== Mus musculus Cdk4 – Cyclin-dependent kinase 4 [P30285] ==

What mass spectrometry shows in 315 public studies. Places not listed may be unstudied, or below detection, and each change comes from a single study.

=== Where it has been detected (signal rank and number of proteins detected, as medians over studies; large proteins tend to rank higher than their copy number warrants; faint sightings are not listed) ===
- cortical thymic epithelial cells	#450 of 2900 (1 study)
- retinal progenitor cells	#680 of 4700 (1 study)
- posterior presomitic mesoderm	#860 of 7400 (1 study)
- somites	#960 of 7500 (1 study)
- anterior presomitic mesoderm	#990 of 7500 (1 study)
- head	#870 of 5800 (1 study)
- blood progenitor cells	#1100 of 8300 (1 study)
- small cell lung cancer cells	#900 of 5700 (1 study)
- bone marrow inflammatory monocytes	#1000 of 6700 (1 study)
- embryo head	#1100 of 7400 (1 study)
- hematopoietic progenitor cells	#1000 of 6600 (1 study)
- pancreatic epithelial cells	#940 of 5400 (1 study)
- Y1 cells	#830 of 3400 (1 study)
- Ba/F3 cells	#1000 of 4900 (3 studies, 880 to 1600)
- BMA3.1A7 cells	#1100 of 5500 (1 study)
- neural stem cells	#960 of 4000 (3 studies, 900 to 1600)
- lung adenocarcinoma cells	#1100 of 5500 (1 study)
- immortalized bone marrow-derived macrophages	#1100 of 5100 (3 studies, 400 to 1400)
- embryo	#1200 of 5700 (1 study)
- immortalized macrophages	#930 of 3400 (2 studies, 300 to 1600)
- mammary tumor cells	#820 of 2700 (1 study)
- pericytes	#1100 of 5000 (1 study)
- calvarial osteoblasts	#1100 of 4800 (1 study)
- neuroblastoma tumor	#1500 of 8200 (2 studies, 1100 to 1900)
- GT1-7 cells	#1000 of 3700 (1 study)
- CT26 cells	#770 of 2100 (1 study)
- B16-F10 cells	#1400 of 7400 (1 study)
- embryonic fibroblasts	#1200 of 4800 (26 studies, middle half 1100 to 1500)
- pre-B cells	#980 of 3100 (1 study)
- spinal cord neural stem cells	#1300 of 5400 (1 study)
- Hoxb8 progenitor cells	#1300 of 4800 (1 study)
- E0771 cells	#1400 of 6000 (1 study)
- MH22a cells	#1500 of 6300 (1 study)
- primary myoblasts	#1400 of 5000 (2 studies, 690 to 2000)
- RAW264.7 cells (Mus musculus with Streptococcus suis)	#1100 of 2800 (1 study)
- pancreatic cancer cells	#1700 of 7100 (1 study)
- iKras PDAC cells	#1500 of 5100 (1 study)
- C2C12 cells	#1600 of 6100 (2 studies, 1000 to 2200)
- RAW264.7 cells	#1500 of 5300 (3 studies, 1300 to 2000)
- J774A.1 cells	#1600 of 5900 (1 study)
- CGR8 cells	#1600 of 6000 (1 study)
- spermatogonia	#1800 of 7300 (1 study)
- IMG microglial cells	#1900 of 7700 (2 studies, 1200 to 2600)
- γδT17 cells	#1700 of 6100 (1 study)
- bEnd.3 cells	#1600 of 5300 (2 studies, 1200 to 2000)
- leukemia stem cells	#1700 of 6100 (2 studies, 1600 to 1700)
- hepatoma cells	#2000 of 8600 (1 study)
- CLU177 cells	#1400 of 4100 (1 study)
- Neuro-2a cells	#1600 of 5200 (4 studies, 870 to 3400)
- Hoxb8-FL cells	#1100 of 2600 (1 study)
- cancer-associated fibroblasts	#1600 of 5500 (1 study)
- kidney medullary cells	#1400 of 4200 (1 study)
- thoracic aorta	#2000 of 7900 (1 study)
- cytotoxic T cells	#1800 of 6600 (5 studies, 1600 to 2100)
- activated CD4+ T cells	#1500 of 4600 (2 studies, 1400 to 1700)
- tail tendon	#1100 of 2300 (1 study)
- ML-1 cells	#1900 of 7000 (1 study)
- C2C12 myotubes	#1500 of 3800 (3 studies, 820 to 3400)
- Pfa1 cells	#1500 of 4100 (1 study)
- cardiac outflow tract	#1900 of 6200 (1 study)
- embryonic cerebral cortex	#1900 of 6200 (2 studies, 1900 to 2000)
- AML12 cells	#1600 of 4100 (3 studies, 1300 to 2200)
- Th2 cells	#2100 of 7200 (2 studies, 1600 to 2600)
- T cells	#2100 of 7400 (1 study)
- reprogrammed hepatocytes	#1500 of 3800 (1 study)
- NCU10K cells	#1500 of 3600 (1 study)
- neocortex	#1800 of 5100 (1 study)
- BV-2 cells	#2000 of 6100 (4 studies, 1400 to 2100)
- type II pneumocytes	#1000 of 1600 (1 study)
- activated B cells	#2200 of 7800 (2 studies, 1600 to 2900)
- cardiac endothelial cells	#1200 of 2100 (1 study)
- NIH-3T3 cells	#1800 of 4900 (7 studies, 700 to 2700)
- pluripotent stem cells	#2200 of 7000 (1 study)
- AML cells	#2000 of 5600 (1 study)
- NSC-34 cells	#2100 of 6300 (1 study)
- CD8+ T cells	#2200 of 6700 (12 studies, middle half 1700 to 2900)
- lymph node fibroblastic reticular cells	#1400 of 2800 (1 study)
- pancreatic cancer organoids	#1900 of 5100 (1 study)
- MIN6 cells	#2000 of 5600 (2 studies, 1200 to 2900)
- embryonic stem cells	#1900 of 5000 (24 studies, middle half 1600 to 2300)
- ovary	#2300 of 6900 (2 studies, 1600 to 3100)
- muscle stem cells	#2200 of 5900 (2 studies, 1300 to 3000)
- MutuDC cells	#2300 of 6400 (1 study)
- Pfa1 embryonic fibroblasts	#1500 of 2800 (1 study)
- Hepa 1-6 cells	#2200 of 6100 (2 studies, 1900 to 2500)
- liver endothelial cells	#1800 of 4100 (1 study)
- MEF cells	#2000 of 5100 (1 study)
- podocytes	#2500 of 7400 (1 study)
- lens fiber cells	#1400 of 2300 (1 study)
- MPC3 cells	#1500 of 2500 (1 study)
- peritoneal macrophages	#2400 of 6800 (1 study)
- 3T3-L1 adipocytes	#1400 of 2200 (1 study)
- mIMCD-3 cells	#2100 of 5100 (2 studies, 2100 to 2200)
- bone marrow	#2700 of 7600 (2 studies, 1800 to 3600)
- spinal cord stem cell cultures	#2200 of 4900 (1 study)
- LM3 cells	#2400 of 5800 (1 study)
- T-cell blasts	#2000 of 4100 (1 study)
- intestinal organoids	#2300 of 5300 (2 studies, 2200 to 2300)
- muscle satellite cells	#1600 of 2700 (1 study)
- renal proximal tubule cells	#1400 of 2000 (1 study)
- thymus	#2800 of 7800 (3 studies, 2300 to 3600)
- lens	#1800 of 3100 (2 studies, 1700 to 1800)
- gastruloids	#2300 of 5000 (1 study)
- skin fibroblasts	#2400 of 5400 (1 study)
- lung	#2900 of 7400 (8 studies, middle half 2600 to 3700)
- cortical cultures	#2200 of 4200 (1 study)
- liver sinusoidal endothelial cells	#2800 of 6500 (1 study)
- subcutaneous white adipose tissue	#2700 of 6100 (3 studies, 2400 to 3000)
- back skin	#2100 of 3600 (1 study)
- glomeruli	#3400 of 9700 (1 study)
- CD4+ T cells	#2800 of 6600 (6 studies, 810 to 4100)
- fetal liver HSPCs	#2100 of 3800 (1 study)
- gonadal adipose tissue	#2800 of 6400 (1 study)
- blastocyst	#2600 of 5200 (2 studies, 2100 to 3000)
- epididymal white adipose tissue	#2800 of 6200 (3 studies, 2200 to 3800)
- forearm bone	#2900 of 6400 (1 study)
- tenocytes	#2800 of 6200 (1 study)
- pancreatic islets	#3100 of 7200 (4 studies, 2300 to 3500)
- pelvis	#2900 of 6100 (1 study)
- cortical neurons	#2700 of 5500 (3 studies, 2500 to 3400)
- lung fibroblasts	#3100 of 7100 (1 study)
- bone marrow pro/pre-B cells	#2400 of 4200 (1 study)
- bone marrow-derived macrophages	#3000 of 6300 (6 studies, 2300 to 4200)
- induced regulatory T cells	#2300 of 3800 (1 study)
- neural progenitor cells	#2600 of 4600 (2 studies, 820 to 4400)
- kidney	#3200 of 6800 (7 studies, 530 to 6300)
- fibroblasts	#3100 of 6400 (2 studies, 2400 to 3800)
- kidney glomerulus	#3600 of 8800 (1 study)
- cortical astrocytes	#3200 of 6500 (1 study)
- femur	#3100 of 6200 (1 study)
- visceral adipose tissue	#3700 of 8700 (1 study)
- cortical neurons (Mus musculus with West Nile virus)	#2800 of 4800 (1 study)
- preCFU-E bone marrow progenitors	#2700 of 4400 (1 study)
- mast cells	#3300 of 6600 (1 study)
- spleen	#3700 of 8100 (7 studies, 1700 to 4900)
- subcutaneous adipose tissue	#3900 of 8700 (1 study)
- gonadal white adipocytes	#3700 of 7600 (1 study)
- glomerulus	#3600 of 7200 (2 studies, 3400 to 3700)
- cortical cultures (Mus musculus with Human alphaherpesvirus 1)	#2700 of 4100 (1 study)
- B cells	#3700 of 7500 (1 study)
- lung tumor	#3200 of 5500 (1 study)
- colon	#4200 of 9400 (2 studies, 3700 to 4600)
- B16 cells	#3200 of 5600 (1 study)
- spinal cord macrophages	#4000 of 8400 (1 study)
- large intestine	#3700 of 7300 (1 study)
- cultured microglia	#3700 of 7000 (1 study)
- N9 microglia	#3600 of 6300 (1 study)
- Paneth cells	#3100 of 4600 (1 study)
- colon epithelial cells	#3600 of 6200 (2 studies, 2200 to 5000)
- small intestine	#3600 of 6000 (2 studies, 3300 to 3900)
- microglia	#3900 of 7000 (5 studies, 2700 to 6400)
- Paneth cells (Mus musculus with Salmonella enterica)	#3200 of 4600 (1 study)
- stomach	#4100 of 7700 (3 studies, 3400 to 4300)
- adipose tissue	#3800 of 6500 (1 study)
- sciatic nerve	#4000 of 7100 (2 studies, 3700 to 4400)
- LLC cells	#3600 of 5500 (1 study)
- cardiomyocytes	#3700 of 5800 (2 studies, 3200 to 4100)
- hippocampus	#4000 of 6800 (1 study)
- liver	#4200 of 7300 (12 studies, middle half 3500 to 4900)
- splenic red pulp macrophages	#3900 of 6400 (1 study)
- pancreas	#4400 of 7900 (1 study)
- heart	#3900 of 6200 (4 studies, 3200 to 4200)
- intestine	#4400 of 8000 (1 study)
- brown adipose tissue	#4000 of 6000 (3 studies, 2300 to 4100)
- intestinal epithelial cells	#4400 of 7300 (1 study)
- skeletal muscle	#4600 of 7500 (2 studies, 4500 to 4600)
- Th17 cells	#4200 of 6000 (1 study)
- cortex	#4400 of 6700 (1 study)
- hippocampal neurons	#4600 of 7300 (2 studies, 4600 to 4700)
- lymph node T cells	#4600 of 7000 (1 study)
- brain	#5400 of 7800 (3 studies, 3400 to 7300)
- testis	#5800 of 8400 (3 studies, 4300 to 6400)

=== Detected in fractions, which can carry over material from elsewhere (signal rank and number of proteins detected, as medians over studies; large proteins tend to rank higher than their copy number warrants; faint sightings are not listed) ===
- cultured cancer cell lines, extracellular vesicles	#340 of 1400 (1 study)
- mesothelial cells, cytosol	#780 of 4200 (1 study)
- small intestinal epithelial cells, cytosol	#860 of 4900 (1 study)
- GT1-7 cells, mitochondria	#870 of 3400 (1 study)
- hepatic stellate cells, cytosol	#910 of 3100 (1 study)
- GT1-7 cells, light organelle pellet	#990 of 3500 (1 study)
- bone marrow, cytoplasm	#1700 of 7300 (1 study)
- C2C12 cells, cytoplasm	#2000 of 6900 (1 study)

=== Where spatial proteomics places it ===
- cytosol	E14TG2a cells
- cytoplasm	liver

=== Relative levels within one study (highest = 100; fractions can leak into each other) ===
- BV-2 cells 100, microglia 46, cultured microglia 21
- spleen 100, bone marrow 100, gonadal adipose tissue 54, subcutaneous white adipose tissue 51, down to brain 10
- fractions of neural stem cells: cytosol 100, whole 50, nucleus 9
- fractions of 4T1 cells: small extracellular vesicles 100, large extracellular vesicles 98, blebbisomes 95, 2800 g pellet 45

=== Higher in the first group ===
- secreted proteins in concentrated culture supernatant of mouse 9091 pancreatic cancer cells; trametinib plus nintedanib (3 days) vs untreated: 2.8-fold (n=3)
- secreted proteins in concentrated culture supernatant of mouse 9091 pancreatic cancer cells; trametinib plus nintedanib (7 days) vs untreated: 2.4-fold (n=3)
- primary B cells from mouse lymph nodes; activated vs naive: 15-fold (n=3)
- CD19+ B cells sorted from lymph nodes of adult C57BL/6 mice; LPS and IL-4 (24 h) vs naive: 6.5-fold (n=3)
- B cells purified from lymph nodes of adult C57BL/6 mice; anti-CD40 (40 h) vs naive: 4.9-fold (n=3)
- B cells purified from lymph nodes of adult C57BL/6 mice; anti-CD40 + IL-4 (40 h) vs naive: 8.5-fold (n=3)
- B cells purified from lymph nodes of adult C57BL/6 mice; anti-IgM (40 h) vs naive: 11-fold (n=3)
- B cells purified from lymph nodes of adult C57BL/6 mice; anti-IgM + anti-CD40 (40 h) vs naive: 11-fold (n=3); this study has 2 more such comparisons
- single pre-implantation mouse embryos; mTOR inhibitor (2 days) vs normal E4.5: 1.5-fold (n=5)
- sorted CD45-intermediate B220-intermediate IgM-negative pro- and pre-B cell precursors from bone marrow of mice; leukemia with heterozygous mutant IL7R vs control pro/pre-B cells: 1.9-fold (n=3)
- primary CD4+ T cells from mice transduced with an empty vector; CD3/CD28 activation for 24 h vs non-stimulated, empty vector: 2-fold (n=4)
- primary CD4+ T cells from mice transduced with an empty vector; CD3/CD28 activation for 48 h vs non-stimulated, empty vector: 2.7-fold (n=4)
- CD8+ T cells from wild-type mice; CD3/CD28 stimulation for 48 h vs not stimulated, Foxk1 knockout: 5.4-fold (n=4)
- mouse embryonic stem cells (E14TG2a) differentiated towards epiblast-like cells; 24 h of epiblast-like cell induction vs untreated: 1.5-fold (n=4)
- mouse embryonic stem cells (E14TG2a) differentiated towards epiblast-like cells; 48 h of epiblast-like cell induction vs untreated: 1.5-fold (n=4)
- mouse E14Tg2a embryonic stem cells; serum/LIF steady state vs 2iL ground state: 1.5-fold (n=3)
- mouse embryonic stem cell-derived gastruloids; 48 h vs 0 h: 1.7-fold (n=3)
- mouse embryonic stem cell-derived gastruloids; 72 h vs 0 h: 1.7-fold (n=3)
- mouse embryonic stem cell-derived gastruloids; 96 h vs 0 h: 2.4-fold (n=3)
- mouse embryonic stem cell-derived gastruloids; 120 h vs 0 h: 2.6-fold (n=3)
- kidney of adult male C57Bl6 mice; 30% caloric restriction vs ad libitum feeding, both with vehicle: quantified only in restriction + vehicle (n=5)
- whole lenses of postnatal day 30 C57BL/6J mice vs whole lenses of postnatal day 1 C57BL/6J mice; postnatal day 30 vs postnatal day 1, wild type: 1.5-fold (n=3)
- liver of male C57BL/6 mice; CCl4 vs olive oil control: 1.4-fold (n=3)
- cytoplasmic fraction of livers from 3-month-old C57BL/6 mice; hepatocyte-specific Atg7 knockout vs control: 3.1-fold
- mouse NIH-3T3 fibroblasts; valinomycin with oleic acid vs valinomycin alone: quantified only in Valinomycin + oleic acid (n=3)
- proximal colon of mice; treated vs untreated: 1.6-fold (n=8)
- sciatic nerve of 4-week-old male mice; spared nerve injury vs sham surgery, 14 days after: 1.6-fold (n=6)

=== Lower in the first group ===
- splenic follicular B cells from mice, sorted and activated in culture with anti-IgM and IL-4 for 24 h; Myc knockout vs control: 2.3-fold (n=3)
- primary B cells from mouse lymph nodes; MYCi361 vs untreated, both activated: 2.1-fold (n=3)
- splenic CD23+ B cells from mice, purified and stimulated in vitro; TLR9 ligand added vs none, in wild-type B cells stimulated with anti-IgM and anti-CD40: 1.7-fold (n=4)
- splenic CD23+ B cells from mice, purified and stimulated in vitro; TLR9 ligand added vs none, in Rock1 knockout B cells stimulated with anti-IgM and anti-CD40: 1.7-fold (n=4)
- mouse Ba/F3 cells expressing FLT3-ITD with the insertion in the juxtamembrane domain; quizartinib (24 h) vs untreated: 3.5-fold (n=4)
- mouse Ba/F3 cells expressing FLT3-ITD with the insertion in the tyrosine kinase domain; quizartinib (24 h) vs untreated: 2.7-fold (n=4)
- bone marrow-derived macrophages differentiated in vitro with M-CSF from C57BL/6J mice; LPS (10 ng/ml, 24 h) vs untreated: 2-fold (n=4)
- mouse embryonic fibroblasts with wild-type eIF2α (S/S); 200 nM halofuginone (5 h) vs untreated, in eIF2α S/S cells: 1.5-fold (n=2)
- mouse embryonic fibroblasts with non-phosphorylatable eIF2α (S51A, A/A); 200 nM halofuginone (5 h) vs untreated, in eIF2α A/A cells: 1.5-fold (n=2)
- immortalized bone-marrow-derived macrophages from mice; Pam3CSK4 (100 ng/mL, 6 h) vs untreated: 1.7-fold (n=3)
- immortalized bone-marrow-derived macrophages from mice; Pam3CSK4 priming then transfected Kdo2-lipid A vs untreated: 1.7-fold (n=3)
- mini-gut organoids grown from mouse Lgr5+ intestinal stem cells in Matrigel; differentiated enterocyte-like state (Wnt inhibition with IWP-2) vs crypt-like state (Wnt stimulation with CHIR99021): 4.9-fold (n=3)
- mini-gut organoids grown in Matrigel from mouse Lgr5+ intestinal stem cells; differentiated (Wnt inhibition, IWP-2) vs crypt-like (Wnt stimulation, CHIR99021): 5-fold (n=3)
- cultured mouse keratinocytes co-cultured with dermal fibroblasts; Foxn1 overexpression vs GFP control, both in normoxia: 1.5-fold
- cultured mouse keratinocytes co-cultured with dermal fibroblasts; Foxn1 overexpression vs GFP control, both in hypoxia: 1.8-fold
- kidney of C57BL/6J mice; 4 weeks vs 1 week of age: 2.5-fold (n=10)
- whole lenses of postnatal day 1 C57BL/6J mice vs whole lenses of embryonic day 15.5 C57BL/6J mice; postnatal day 1 vs embryonic day 15.5, wild type: 1.4-fold (n=3)
- mouse macrophages in culture; Neisseria OMVs (50 µg/mL, 24 h) vs PBS: 7.9-fold (n=3)
- macrophages differentiated in culture from mouse Hoxb8 progenitors with M-CSF; poly(I:C) (10 µg/ml, 24 h) vs untrained: 2.2-fold (n=4)
- cultured primary mouse mast cells; IgE and IL-4 vs untreated: 1.8-fold (n=4)
- matrix vesicles isolated from extracellular matrix of MC3T3-E1 mouse osteoblast cultures; day 21 vs day 7 of osteogenic differentiation: 1.6-fold (n=3)
- mouse embryonic fibroblast (MEF) cells; osmotic stress (sucrose 450 mosm/L, 24 h) vs control medium, both mock transfected: 2.1-fold (n=5)
- mouse embryonic fibroblast (MEF) cells; osmotic stress (sucrose 450 mosm/L, 24 h) vs control medium, both Bpgm knockdown: 1.8-fold (n=5)
- MutuDC dendritic cell line from mouse; CpG vs mock: 2-fold (n=3)
- neocortex lysate of CD-1 mice; E15.5 vs E14: 2.1-fold (n=3)
- primary myoblasts isolated from mouse gastrocnemius muscle and expanded in culture; ERK inhibitor (24 h) vs DMSO: 3.2-fold (n=3)
- sorted male germ cells from mouse testis; zygotene vs leptotene spermatocytes: 4.3-fold (n=3)
- sorted male germ cells from mouse testis; early diplotene vs late pachytene spermatocytes: 3.4-fold (n=3)
- spleen of C57BL/6J mice; 4 weeks vs 1 week of age: 1.9-fold (n=10)
- spleen of C57BL/6J mice; 8 weeks vs 4 weeks of age: 1.5-fold (n=10)
- splenic B cells from adult C57BL/6J mice; fluvastatin pre-treatment vs none, both LPS + IL-4 in normal medium: 1.5-fold (n=4)
- splenic B cells from adult C57BL/6J mice; fluvastatin pre-treatment vs none, both LPS + IL-4 in cholesterol-free medium: 2-fold (n=4)

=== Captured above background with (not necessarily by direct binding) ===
- affinity pull-downs from cultured mouse cells; wild-type bait pull-down vs control pull-down: 4.4-fold (n=3)
- affinity pull-downs from cultured mouse cells; TUBA4A pull-down vs GFP alone: 2.1-fold (n=8)

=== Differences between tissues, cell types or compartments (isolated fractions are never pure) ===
- Mus musculus; cTECs vs mTECs: 1.4-fold higher (n=3)
- FACS-sorted cells from mouse embryonic stem cell-derived gastruloids; BFP-positive vs reporter-negative cells: 1.8-fold lower (n=3)
- Mus musculus nuclear extract; kidney vs liver, ZT4: 2-fold higher (n=3)
- Mus musculus nuclear extract; kidney vs liver, ZT7: 1.8-fold higher (n=3)
- Mus musculus nuclear extract; lung vs liver, ZT7: 2-fold higher (n=3)
- mouse neural stem cells; nucleus vs whole cell input: 5.5-fold lower (n=4)
- mouse neural stem cells; nucleus vs cytosol: 11-fold lower (n=4)
- Mus musculus T-cell blasts; exosomes vs parental cell lysate: 4.7-fold lower (n=3)

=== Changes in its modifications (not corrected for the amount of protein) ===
- S300 phosphorylation (P30285): mouse Ba/F3 pro-B cells expressing JAK2 V617F; Ybx1 shRNA knockdown vs non-targeting shRNA: 3-fold higher (n=4)
- S300 phosphorylation (P30285): Erk1-knockout, Erk2-null mouse embryonic stem cells expressing analogue-sensitive Erk2 Q103A and inducible cRAF-ErT2; 4OHT induction of cRAF-ErT2 (2 h) vs non-induced, both with DMSO: 1.9-fold higher (n=3)